## AHP2 – Histidine-containing phosphotransfer protein 2 in Arabidopsis thaliana [Q9ZNV8]

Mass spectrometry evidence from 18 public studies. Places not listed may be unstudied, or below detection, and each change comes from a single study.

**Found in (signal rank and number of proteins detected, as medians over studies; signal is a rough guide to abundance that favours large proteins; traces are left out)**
• whole plant: no. 2200 of 7700 (2 studies, 2000 to 2500)
• cell suspension culture: no. 1900 of 4800 (1 study)
• cultured cells: no. 1700 of 3100 (2 studies, 1200 to 2100)
• root: no. 2700 of 6600 (5 studies, 1600 to 3100)
• seedling: no. 2600 of 6100 (5 studies, 1200 to 4300)
• leaf: no. 1900 of 3100 (2 studies, 1800 to 2100)

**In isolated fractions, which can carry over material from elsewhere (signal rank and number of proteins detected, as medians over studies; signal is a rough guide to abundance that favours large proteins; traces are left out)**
• cell suspension culture, soluble fraction: no. 700 of 6000 (1 study)

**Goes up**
• nitrogen starvation vs control with nitrogen, in Arabidopsis thaliana Col-0 plants: 1.6x (n=4)